Mus musculus Interphotoreceptor matrix proteoglycan 2 (Impg2)

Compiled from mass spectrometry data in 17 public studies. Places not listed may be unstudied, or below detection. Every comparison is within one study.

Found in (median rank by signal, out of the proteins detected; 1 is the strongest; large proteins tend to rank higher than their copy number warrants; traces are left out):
• retina — no. 780 of 4400 (13 studies, middle half 630 to 1100)
• neural retina — no. 1200 of 6200 (2 studies, 770 to 1600)

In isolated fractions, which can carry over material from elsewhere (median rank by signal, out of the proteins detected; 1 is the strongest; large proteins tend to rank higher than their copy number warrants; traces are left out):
• retina photoreceptor segments, photoreceptor segments — no. 70 of 3000 (1 study)
• retina, membranes — no. 140 of 4200 (1 study)
• retina outer nuclear layer, outer nuclear layer — no. 410 of 3200 (1 study)

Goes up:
• AdipoR1 knockout vs wild type [neural retina of mice]: 2.1x (n=6)

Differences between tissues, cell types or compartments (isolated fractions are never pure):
• outer nuclear layer vs photoreceptor segments, in control mice [Mus musculus]: 8.7x lower (n=6)